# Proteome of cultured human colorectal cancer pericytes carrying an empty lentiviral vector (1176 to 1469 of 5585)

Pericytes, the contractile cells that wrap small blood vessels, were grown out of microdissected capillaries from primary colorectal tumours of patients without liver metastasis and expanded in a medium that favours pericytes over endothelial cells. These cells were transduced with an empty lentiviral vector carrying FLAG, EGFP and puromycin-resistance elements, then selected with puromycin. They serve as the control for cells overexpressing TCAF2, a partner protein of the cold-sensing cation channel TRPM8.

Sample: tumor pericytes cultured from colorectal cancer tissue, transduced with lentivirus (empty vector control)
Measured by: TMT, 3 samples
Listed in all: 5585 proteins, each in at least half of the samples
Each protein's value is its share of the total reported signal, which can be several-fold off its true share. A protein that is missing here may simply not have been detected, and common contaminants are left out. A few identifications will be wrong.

| gene name | accession | description | amount (%) |
| --- | --- | --- | --- |
| NAA10 | P41227 | N-alpha-acetyltransferase 10 | 0.015 |
| BAIAP2 | Q9UQB8 | BAR/IMD domain-containing adapter protein 2 | 0.015 |
| AK3 | Q9UIJ7 | GTP:AMP phosphotransferase AK3, mitochondrial | 0.014 |
| OPA1 | O60313 | Dynamin-like GTPase OPA1, mitochondrial | 0.014 |
| XPOT | O43592 | Exportin-T | 0.014 |
| DYNLL1 | P63167 | Dynein light chain 1, cytoplasmic | 0.014 |
| RIF1 | Q5UIP0 | Telomere-associated protein RIF1 | 0.014 |
| PRPF40A | O75400 | Pre-mRNA-processing factor 40 homolog A | 0.014 |
| SGTA | O43765 | Small glutamine-rich tetratricopeptide repeat-containing protein alpha | 0.014 |
| NOLC1 | Q14978 | Nucleolar and coiled-body phosphoprotein 1 | 0.014 |
| GSN | P06396 | Gelsolin | 0.014 |
| PGLS | O95336 | 6-phosphogluconolactonase | 0.014 |
| COPS4 | Q9BT78 | COP9 signalosome complex subunit 4 | 0.014 |
| ACADM | P11310 | Medium-chain specific acyl-CoA dehydrogenase, mitochondrial | 0.014 |
| CUL1 | Q13616 | Cullin-1 | 0.014 |
| ATP5ME | P56385 | ATP synthase F(0) complex subunit e, mitochondrial | 0.014 |
| ILK | Q13418 | Scaffold protein ILK | 0.014 |
| SNRNP40 | Q96DI7 | U5 small nuclear ribonucleoprotein 40 kDa protein | 0.014 |
| PRPF31 | Q8WWY3 | U4/U6 small nuclear ribonucleoprotein Prp31 | 0.014 |
| DOCK7 | Q96N67 | Dedicator of cytokinesis protein 7 | 0.014 |
| DDT | P30046 | D-dopachrome decarboxylase | 0.014 |
| NAA50 | Q9GZZ1 | N-alpha-acetyltransferase 50 | 0.014 |
| SRPK1 | Q96SB4 | SRSF protein kinase 1 | 0.014 |
| PGM3 | O95394 | Phosphoacetylglucosamine mutase | 0.014 |
| WDR43 | Q15061 | WD repeat-containing protein 43 | 0.014 |
| KATNB1 | Q9BVA0 | Katanin p80 WD40 repeat-containing subunit B1 | 0.014 |
| CAPN1 | P07384 | Calpain-1 catalytic subunit | 0.014 |
| DNAJC13 | O75165 | DnaJ homolog subfamily C member 13 | 0.014 |
| MPHOSPH10 | O00566 | U3 small nucleolar ribonucleoprotein protein MPP10 | 0.014 |
| USP5 | P45974 | Ubiquitin carboxyl-terminal hydrolase 5 | 0.014 |
| NOP14 | P78316 | Nucleolar protein 14 | 0.014 |
| AHCYL1 | O43865 | S-adenosylhomocysteine hydrolase-like protein 1 | 0.014 |
| TNKS1BP1 | Q9C0C2 | 182 kDa tankyrase-1-binding protein | 0.014 |
| FLOT2 | Q14254 | Flotillin-2 | 0.014 |
| MDN1 | Q9NU22 | Midasin | 0.014 |
| NUP214 | P35658 | Nuclear pore complex protein Nup214 | 0.014 |
| SRSF5 | Q13243 | Serine/arginine-rich splicing factor 5 | 0.014 |
| PUS1 | Q9Y606 | Pseudouridylate synthase 1 homolog | 0.014 |
| TYMS | P04818 | Thymidylate synthase | 0.014 |
| DHCR24 | Q15392 | Delta(24)-sterol reductase | 0.014 |
| SEC24C | P53992 | Protein transport protein Sec24C | 0.014 |
| ALDH1L2 | Q3SY69 | Mitochondrial 10-formyltetrahydrofolate dehydrogenase | 0.014 |
| SPAG9 | O60271 | C-Jun-amino-terminal kinase-interacting protein 4 | 0.014 |
| XPO7 | Q9UIA9 | Exportin-7 | 0.014 |
| SLC25A11 | Q02978 | Mitochondrial 2-oxoglutarate/malate carrier protein | 0.014 |
| IPO9 | Q96P70 | Importin-9 | 0.014 |
| ACOT7 | O00154 | Cytosolic acyl coenzyme A thioester hydrolase | 0.014 |
| OAT | P04181 | Ornithine aminotransferase, mitochondrial | 0.014 |
| PARP9 | Q8IXQ6 | Protein mono-ADP-ribosyltransferase PARP9 | 0.014 |
| RHEB | Q15382 | GTP-binding protein Rheb | 0.014 |
| ATP5MG | O75964 | ATP synthase F(0) complex subunit g, mitochondrial | 0.014 |
| UAP1 | Q16222 | UDP-N-acetylhexosamine pyrophosphorylase | 0.014 |
| RTRAF | Q9Y224 | RNA transcription, translation and transport factor protein | 0.014 |
| VPS29 | Q9UBQ0 | Vacuolar protein sorting-associated protein 29 | 0.014 |
| ECE1 | P42892 | Endothelin-converting enzyme 1 | 0.014 |
| PRKACA | P17612 | cAMP-dependent protein kinase catalytic subunit alpha | 0.014 |
| UBE2M | P61081 | NEDD8-conjugating enzyme Ubc12 | 0.014 |
| MCMBP | Q9BTE3 | Mini-chromosome maintenance complex-binding protein | 0.014 |
| SNRPC | P09234 | U1 small nuclear ribonucleoprotein C | 0.014 |
| G3BP2 | Q9UN86 | Ras GTPase-activating protein-binding protein 2 | 0.014 |
| AP3B1 | O00203 | AP-3 complex subunit beta-1 | 0.014 |
| CEBPZ | Q03701 | CCAAT/enhancer-binding protein zeta | 0.014 |
| PRKAR2A | P13861 | cAMP-dependent protein kinase type II-alpha regulatory subunit | 0.013 |
| BMS1 | Q14692 | Ribosome biogenesis protein BMS1 homolog | 0.013 |
| AIMP2 | Q13155 | Aminoacyl tRNA synthase complex-interacting multifunctional protein 2 | 0.013 |
| PSMD4 | P55036 | 26S proteasome non-ATPase regulatory subunit 4 | 0.013 |
| NUTF2 | P61970 | Nuclear transport factor 2 | 0.013 |
| ALDH9A1 | P49189 | 4-trimethylaminobutyraldehyde dehydrogenase | 0.013 |
| DNAJA2 | O60884 | DnaJ homolog subfamily A member 2 | 0.013 |
| GSS | P48637 | Glutathione synthetase | 0.013 |
| HEXA | P06865 | Beta-hexosaminidase subunit alpha | 0.013 |
| IGF2BP2 | Q9Y6M1 | Insulin-like growth factor 2 mRNA-binding protein 2 | 0.013 |
| UCHL5 | Q9Y5K5 | Ubiquitin carboxyl-terminal hydrolase isozyme L5 | 0.013 |
| PDXK | O00764 | Pyridoxal kinase | 0.013 |
| RTF1 | Q92541 | RNA polymerase-associated protein RTF1 homolog | 0.013 |
| TXLNA | P40222 | Alpha-taxilin | 0.013 |
| HPRT1 | P00492 | Hypoxanthine-guanine phosphoribosyltransferase | 0.013 |
| CTNNBL1 | Q8WYA6 | Beta-catenin-like protein 1 | 0.013 |
| KIFBP | Q96EK5 | KIF-binding protein | 0.013 |
| DYNLRB1 | Q9NP97 | Dynein light chain roadblock-type 1 | 0.013 |
| GATD3B | A0A0B4J2D5 | Glutamine amidotransferase-like class 1 domain-containing protein 3B, mitochondrial | 0.013 |
| BANF1 | O75531 | Barrier-to-autointegration factor | 0.013 |
| PSMB3 | P49720 | Proteasome subunit beta type-3 | 0.013 |
| GAPVD1 | Q14C86 | GTPase-activating protein and VPS9 domain-containing protein 1 | 0.013 |
| FLII | Q13045 | Protein flightless-1 homolog | 0.013 |
| AGPS | O00116 | Alkyldihydroxyacetonephosphate synthase, peroxisomal | 0.013 |
| SNU13 | P55769 | NHP2-like protein 1 | 0.013 |
| CSPG4 | Q6UVK1 | Chondroitin sulfate proteoglycan 4 | 0.013 |
| FHL2 | Q14192 | Four and a half LIM domains protein 2 | 0.013 |
| LRPAP1 | P30533 | Alpha-2-macroglobulin receptor-associated protein | 0.013 |
| PALLD | Q8WX93 | Palladin | 0.013 |
| SH3GL1 | Q99961 | Endophilin-A2 | 0.013 |
| RAB3GAP1 | Q15042 | Rab3 GTPase-activating protein catalytic subunit | 0.013 |
| PSMB9 | P28065 | Proteasome subunit beta type-9 | 0.013 |
| RPS26 | P62854 | Small ribosomal subunit protein eS26 | 0.013 |
| WASHC4 | Q2M389 | WASH complex subunit 4 | 0.013 |
| TSFM | P43897 | Elongation factor Ts, mitochondrial | 0.013 |
| EIF3J | O75822 | Eukaryotic translation initiation factor 3 subunit J | 0.013 |
| GLOD4 | Q9HC38 | Glyoxalase domain-containing protein 4 | 0.013 |
| SPCS2 | Q15005 | Signal peptidase complex subunit 2 | 0.013 |
| HMOX1 | P09601 | Heme oxygenase 1 | 0.013 |
| CTBP1 | Q13363 | C-terminal-binding protein 1 | 0.013 |
| SEC23IP | Q9Y6Y8 | SEC23-interacting protein | 0.013 |
| AHCTF1 | Q8WYP5 | Protein ELYS | 0.013 |
| PRPS2 | P11908 | Ribose-phosphate pyrophosphokinase 2 | 0.013 |
| TWF2 | Q6IBS0 | Twinfilin-2 | 0.013 |
| ATXN10 | Q9UBB4 | Ataxin-10 | 0.013 |
| PGRMC2 | O15173 | Membrane-associated progesterone receptor component 2 | 0.013 |
| BLVRA | P53004 | Biliverdin reductase A | 0.013 |
| MYDGF | Q969H8 | Myeloid-derived growth factor | 0.013 |
| NDUFA10 | O95299 | NADH dehydrogenase [ubiquinone] 1 alpha subcomplex subunit 10, mitochondrial | 0.013 |
| POP1 | Q99575 | Ribonucleases P/MRP protein subunit POP1 | 0.013 |
| FYCO1 | Q9BQS8 | FYVE and coiled-coil domain-containing protein 1 | 0.013 |
| CCAR1 | Q8IX12 | Cell division cycle and apoptosis regulator protein 1 | 0.013 |
| NIFK | Q9BYG3 | MKI67 FHA domain-interacting nucleolar phosphoprotein | 0.013 |
| PFDN2 | Q9UHV9 | Prefoldin subunit 2 | 0.013 |
| AP1G1 | O43747 | AP-1 complex subunit gamma-1 | 0.013 |
| GGH | Q92820 | Gamma-glutamyl hydrolase | 0.013 |
| TOMM34 | Q15785 | Mitochondrial import receptor subunit TOM34 | 0.013 |
| MRPL39 | Q9NYK5 | Large ribosomal subunit protein mL39 | 0.013 |
| SART3 | Q15020 | Spliceosome associated factor 3, U4/U6 recycling protein | 0.012 |
| POLR2B | P30876 | DNA-directed RNA polymerase II subunit RPB2 | 0.012 |
| CDC73 | Q6P1J9 | Parafibromin | 0.012 |
| NUFIP2 | Q7Z417 | FMR1-interacting protein NUFIP2 | 0.012 |
| SLC25A12 | O75746 | Electrogenic aspartate/glutamate antiporter SLC25A12, mitochondrial | 0.012 |
| DDX60 | Q8IY21 | Probable ATP-dependent RNA helicase DDX60 | 0.012 |
| TAP2 | Q03519 | Antigen peptide transporter 2 | 0.012 |
| SACM1L | Q9NTJ5 | Phosphatidylinositol-3-phosphatase SAC1 | 0.012 |
| CTSC | P53634 | Dipeptidyl peptidase 1 | 0.012 |
| METAP2 | P50579 | Methionine aminopeptidase 2 | 0.012 |
| UBA6 | A0AVT1 | Ubiquitin-like modifier-activating enzyme 6 | 0.012 |
| CPSF7 | Q8N684 | Cleavage and polyadenylation specificity factor subunit 7 | 0.012 |
| PTK2 | Q05397 | Focal adhesion kinase 1 | 0.012 |
| KTI12 | Q96EK9 | Protein KTI12 homolog | 0.012 |
| TUBG1 | P23258 | Tubulin gamma-1 chain | 0.012 |
| CTNND1 | O60716 | Catenin delta-1 | 0.012 |
| RPS24 | P62847 | Small ribosomal subunit protein eS24 | 0.012 |
| STAM2 | O75886 | Signal transducing adapter molecule 2 | 0.012 |
| CHORDC1 | Q9UHD1 | Cysteine and histidine-rich domain-containing protein 1 | 0.012 |
| PDIA5 | Q14554 | Protein disulfide-isomerase A5 | 0.012 |
| FHL1 | Q13642 | Four and a half LIM domains protein 1 | 0.012 |
| MTAP | Q13126 | S-methyl-5'-thioadenosine phosphorylase | 0.012 |
| SSR1 | P43307 | Translocon-associated protein subunit alpha | 0.012 |
| EDC4 | Q6P2E9 | Enhancer of mRNA-decapping protein 4 | 0.012 |
| CDV3 | Q9UKY7 | Protein CDV3 homolog | 0.012 |
| ATP6V1B2 | P21281 | V-type proton ATPase subunit B, brain isoform | 0.012 |
| USP15 | Q9Y4E8 | Ubiquitin carboxyl-terminal hydrolase 15 | 0.012 |
| FBXO38 | Q6PIJ6 | F-box only protein 38 | 0.012 |
| PTGR1 | Q14914 | Prostaglandin reductase 1 | 0.012 |
| ASCC3 | Q8N3C0 | Activating signal cointegrator 1 complex subunit 3 | 0.012 |
| DST | Q03001 | Dystonin | 0.012 |
| PELP1 | Q8IZL8 | Proline-, glutamic acid- and leucine-rich protein 1 | 0.012 |
| OSBP | P22059 | Oxysterol-binding protein 1 | 0.012 |
| ERLIN2 | O94905 | Erlin-2 | 0.012 |
| PURB | Q96QR8 | Transcriptional regulator protein Pur-beta | 0.012 |
| CDKN2A | P42771 | Cyclin-dependent kinase inhibitor 2A | 0.012 |
| PPAN | Q9NQ55 | Suppressor of SWI4 1 homolog | 0.012 |
| PRTFDC1 | Q9NRG1 | Phosphoribosyltransferase domain-containing protein 1 | 0.012 |
| ATP5MF | P56134 | ATP synthase F(0) complex subunit f, mitochondrial | 0.012 |
| IDE | P14735 | Insulin-degrading enzyme | 0.012 |
| CAT | P04040 | Catalase | 0.012 |
| SUGT1 | Q9Y2Z0 | Protein SGT1 homolog | 0.012 |
| RPL36A | P83881 | Large ribosomal subunit protein eL42 | 0.012 |
| UTP18 | Q9Y5J1 | U3 small nucleolar RNA-associated protein 18 homolog | 0.012 |
| SPATS2L | Q9NUQ6 | SPATS2-like protein | 0.012 |
| ARPC3 | O15145 | Actin-related protein 2/3 complex subunit 3 | 0.012 |
| ATP5F1D | P30049 | ATP synthase F(1) complex subunit delta, mitochondrial | 0.012 |
| ZYX | Q15942 | Zyxin | 0.012 |
| RAD50 | Q92878 | DNA repair protein RAD50 | 0.012 |
| SDAD1 | Q9NVU7 | Protein SDA1 homolog | 0.012 |
| COX5B | P10606 | Cytochrome c oxidase subunit 5B, mitochondrial | 0.012 |
| PFKL | P17858 | ATP-dependent 6-phosphofructokinase, liver type | 0.012 |
| DDX23 | Q9BUQ8 | Probable ATP-dependent RNA helicase DDX23 | 0.012 |
| CCDC47 | Q96A33 | PAT complex subunit CCDC47 | 0.012 |
| TNIP1 | Q15025 | TNFAIP3-interacting protein 1 | 0.012 |
| FKBP9 | O95302 | Peptidyl-prolyl cis-trans isomerase FKBP9 | 0.012 |
| SCP2 | P22307 | Sterol carrier protein 2 | 0.012 |
| POLR1A | O95602 | DNA-directed RNA polymerase I subunit RPA1 | 0.012 |
| MAPKAPK2 | P49137 | MAP kinase-activated protein kinase 2 | 0.012 |
| RALA | P11233 | Ras-related protein Ral-A | 0.012 |
| BYSL | Q13895 | Bystin | 0.012 |
| RNPS1 | Q15287 | RNA-binding protein with serine-rich domain 1 | 0.012 |
| CRAT | P43155 | Carnitine O-acetyltransferase | 0.012 |
| TECR | Q9NZ01 | Very-long-chain enoyl-CoA reductase | 0.012 |
| SLC1A5 | Q15758 | Neutral amino acid transporter B(0) | 0.012 |
| TOMM20 | Q15388 | Mitochondrial import receptor subunit TOM20 homolog | 0.012 |
| CHERP | Q8IWX8 | Calcium homeostasis endoplasmic reticulum protein | 0.012 |
| MTHFD2 | P13995 | Bifunctional methylenetetrahydrofolate dehydrogenase/cyclohydrolase, mitochondrial | 0.012 |
| RRP9 | O43818 | U3 small nucleolar RNA-interacting protein 2 | 0.012 |
| SEC63 | Q9UGP8 | Translocation protein SEC63 homolog | 0.012 |
| MRPL38 | Q96DV4 | Large ribosomal subunit protein mL38 | 0.012 |
| ITPRID2 | P28290 | Protein ITPRID2 | 0.012 |
| HADH | Q16836 | Hydroxyacyl-coenzyme A dehydrogenase, mitochondrial | 0.012 |
| WBP11 | Q9Y2W2 | WW domain-binding protein 11 | 0.012 |
| CAB39 | Q9Y376 | Calcium-binding protein 39 | 0.012 |
| LUC7L2 | Q9Y383 | Putative RNA-binding protein Luc7-like 2 | 0.012 |
| PPP1R7 | Q15435 | Protein phosphatase 1 regulatory subunit 7 | 0.011 |
| PTPN12 | Q05209 | Tyrosine-protein phosphatase non-receptor type 12 | 0.011 |
| THOP1 | P52888 | Thimet oligopeptidase | 0.011 |
| UFL1 | O94874 | E3 UFM1-protein ligase 1 | 0.011 |
| DYNC1LI1 | Q9Y6G9 | Cytoplasmic dynein 1 light intermediate chain 1 | 0.011 |
| GSTK1 | Q9Y2Q3 | Glutathione S-transferase kappa 1 | 0.011 |
| SCFD1 | Q8WVM8 | Sec1 family domain-containing protein 1 | 0.011 |
| TPM2 | P07951 | Tropomyosin beta chain | 0.011 |
| ZMPSTE24 | O75844 | CAAX prenyl protease 1 homolog | 0.011 |
| NOL11 | Q9H8H0 | Nucleolar protein 11 | 0.011 |
| RFC2 | P35250 | Replication factor C subunit 2 | 0.011 |
| PCK2 | Q16822 | Phosphoenolpyruvate carboxykinase [GTP], mitochondrial | 0.011 |
| TP53BP1 | Q12888 | TP53-binding protein 1 | 0.011 |
| SUPT6H | Q7KZ85 | Transcription elongation factor SPT6 | 0.011 |
| DIS3 | Q9Y2L1 | Exosome complex exonuclease RRP44 | 0.011 |
| TWF1 | Q12792 | Twinfilin-1 | 0.011 |
| ZC3H14 | Q6PJT7 | Zinc finger CCCH domain-containing protein 14 | 0.011 |
| IQGAP3 | Q86VI3 | Ras GTPase-activating-like protein IQGAP3 | 0.011 |
| HAUS6 | Q7Z4H7 | HAUS augmin-like complex subunit 6 | 0.011 |
| LAMP2 | P13473 | Lysosome-associated membrane glycoprotein 2 | 0.011 |
| MAGOH | P61326 | Protein mago nashi homolog | 0.011 |
| SKIC3 | Q6PGP7 | Superkiller complex protein 3 | 0.011 |
| NCAPG | Q9BPX3 | Condensin complex subunit 3 | 0.011 |
| BNIP1 | Q12981 | Vesicle transport protein SEC20 | 0.011 |
| RPA2 | P15927 | Replication protein A 32 kDa subunit | 0.011 |
| TOR1AIP1 | Q5JTV8 | Torsin-1A-interacting protein 1 | 0.011 |
| RNF20 | Q5VTR2 | E3 ubiquitin-protein ligase BRE1A | 0.011 |
| CBS | P35520 | Cystathionine beta-synthase | 0.011 |
| WDR75 | Q8IWA0 | WD repeat-containing protein 75 | 0.011 |
| DPP3 | Q9NY33 | Dipeptidyl peptidase 3 | 0.011 |
| HMGCS1 | Q01581 | Hydroxymethylglutaryl-CoA synthase, cytoplasmic | 0.011 |
| INF2 | Q27J81 | Inverted formin-2 | 0.011 |
| ADSS2 | P30520 | Adenylosuccinate synthetase isozyme 2 | 0.011 |
| SLC4A1AP | Q9BWU0 | Kanadaptin | 0.011 |
| VBP1 | P61758 | Prefoldin subunit 3 | 0.011 |
| POLR1C | O15160 | DNA-directed RNA polymerases I and III subunit RPAC1 | 0.011 |
| YKT6 | O15498 | Synaptobrevin homolog YKT6 | 0.011 |
| ECI1 | P42126 | Enoyl-CoA delta isomerase 1, mitochondrial | 0.011 |
| NUDCD1 | Q96RS6 | NudC domain-containing protein 1 | 0.011 |
| NUP54 | Q7Z3B4 | Nucleoporin p54 | 0.011 |
| PSMD14 | O00487 | 26S proteasome non-ATPase regulatory subunit 14 | 0.011 |
| PUM3 | Q15397 | Pumilio homolog 3 | 0.011 |
| HECTD1 | Q9ULT8 | E3 ubiquitin-protein ligase HECTD1 | 0.011 |
| NUP153 | P49790 | Nuclear pore complex protein Nup153 | 0.011 |
| BST2 | Q10589 | Bone marrow stromal antigen 2 | 0.011 |
| FABP3 | P05413 | Fatty acid-binding protein, heart | 0.011 |
| WDR77 | Q9BQA1 | Methylosome protein WDR77 | 0.011 |
| AQR | O60306 | RNA helicase aquarius | 0.011 |
| RPS29 | P62273 | Small ribosomal subunit protein uS14 | 0.011 |
| NOL6 | Q9H6R4 | Nucleolar protein 6 | 0.011 |
| M6PR | P20645 | Cation-dependent mannose-6-phosphate receptor | 0.011 |
| DAD1 | P61803 | Dolichyl-diphosphooligosaccharide--protein glycosyltransferase subunit DAD1 | 0.011 |
| UBA3 | Q8TBC4 | NEDD8-activating enzyme E1 catalytic subunit | 0.011 |
| GRHPR | Q9UBQ7 | Glyoxylate reductase/hydroxypyruvate reductase | 0.011 |
| NUCB1 | Q02818 | Nucleobindin-1 | 0.011 |
| S100A16 | Q96FQ6 | Protein S100-A16 | 0.011 |
| TCOF1 | Q13428 | Treacle protein | 0.011 |
| EMG1 | Q92979 | Ribosomal RNA small subunit methyltransferase NEP1 | 0.011 |
| HMOX2 | P30519 | Heme oxygenase 2 | 0.011 |
| UBAP2 | Q5T6F2 | Ubiquitin-associated protein 2 | 0.011 |
| PPID | Q08752 | Peptidyl-prolyl cis-trans isomerase D | 0.011 |
| ID1 | P41134 | DNA-binding protein inhibitor ID-1 | 0.011 |
| AKR7A2 | O43488 | Aflatoxin B1 aldehyde reductase member 2 | 0.011 |
| SCD | O00767 | Stearoyl-CoA desaturase | 0.011 |
| SART1 | O43290 | U4/U6.U5 tri-snRNP-associated protein 1 | 0.011 |
| PEA15 | Q15121 | Astrocytic phosphoprotein PEA-15 | 0.011 |
| POLDIP2 | Q9Y2S7 | Polymerase delta-interacting protein 2 | 0.011 |
| PDAP1 | Q13442 | 28 kDa heat- and acid-stable phosphoprotein | 0.011 |
| UMPS | P11172 | Uridine 5'-monophosphate synthase | 0.011 |
| NES | P48681 | Nestin | 0.011 |
| MAT2B | Q9NZL9 | Methionine adenosyltransferase 2 subunit beta | 0.011 |
| LUC7L | Q9NQ29 | Putative RNA-binding protein Luc7-like 1 | 0.011 |
| GTF2F2 | P13984 | General transcription factor IIF subunit 2 | 0.011 |
| KIF11 | P52732 | Kinesin-like protein KIF11 | 0.011 |
| GRSF1 | Q12849 | G-rich sequence factor 1 | 0.011 |
| SRI | P30626 | Sorcin | 0.011 |
| NDUFB5 | O43674 | NADH dehydrogenase [ubiquinone] 1 beta subcomplex subunit 5, mitochondrial | 0.011 |
| DHX36 | Q9H2U1 | ATP-dependent DNA/RNA helicase DHX36 | 0.011 |
| WDHD1 | O75717 | WD repeat and HMG-box DNA-binding protein 1 | 0.011 |
| GBP1 | P32455 | Guanylate-binding protein 1 | 0.011 |
| VPS4B | O75351 | Vacuolar protein sorting-associated protein 4B | 0.011 |
| ARHGEF2 | Q92974 | Rho guanine nucleotide exchange factor 2 | 0.011 |
| PSMD5 | Q16401 | 26S proteasome non-ATPase regulatory subunit 5 | 0.011 |
| SCARB1 | Q8WTV0 | Scavenger receptor class B member 1 | 0.011 |
| MOB2 | Q70IA6 | MOB kinase activator 2 | 0.011 |
| PDXDC1 | Q6P996 | Pyridoxal-dependent decarboxylase domain-containing protein 1 | 0.011 |
| THOC2 | Q8NI27 | THO complex subunit 2 | 0.011 |
| HINT1 | P49773 | Adenosine 5'-monophosphoramidase HINT1 | 0.011 |
| UTP14A | Q9BVJ6 | U3 small nucleolar RNA-associated protein 14 homolog A | 0.011 |
| KIF1C | O43896 | Kinesin-like protein KIF1C | 0.011 |
| ASS1 | P00966 | Argininosuccinate synthase | 0.011 |
| DNAJC9 | Q8WXX5 | DnaJ homolog subfamily C member 9 | 0.011 |
| SFXN3 | Q9BWM7 | Sideroflexin-3 | 0.011 |
| MRPL45 | Q9BRJ2 | Large ribosomal subunit protein mL45 | 0.011 |
| YTHDF3 | Q7Z739 | YTH domain-containing family protein 3 | 0.011 |
| NAA25 | Q14CX7 | N-alpha-acetyltransferase 25, NatB auxiliary subunit | 0.011 |
| ADRM1 | Q16186 | Proteasomal ubiquitin receptor ADRM1 | 0.011 |
| ZRANB2 | O95218 | Zinc finger Ran-binding domain-containing protein 2 | 0.011 |